# Adck1 (AarF domain-containing kinase 1), Drosophila melanogaster [Q9W133]

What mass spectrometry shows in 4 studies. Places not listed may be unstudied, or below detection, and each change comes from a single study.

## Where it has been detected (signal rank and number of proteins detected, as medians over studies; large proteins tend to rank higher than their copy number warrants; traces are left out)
- prepupa: rank 4700 of 6900 (1 study)

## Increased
- Drosophila S2R+ cells | Fl(2)d knockdown vs lacZ control knockdown | 1.6-fold (n=4)

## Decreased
- indirect flight muscles of adult Drosophila melanogaster | salm knockdown vs wild type | 6.2-fold (n=2)

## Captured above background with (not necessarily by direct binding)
- anti-GFP pull-downs from Drosophila S2 cells vs anti-GFP pull-downs from Drosophila S2 cells expressing GFP | detour:GFP pull-down vs GFP alone | quantified only in detour:GFP (n=3)

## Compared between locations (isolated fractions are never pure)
- Drosophila melanogaster | jump muscle vs flight muscle | 13-fold lower (n=2)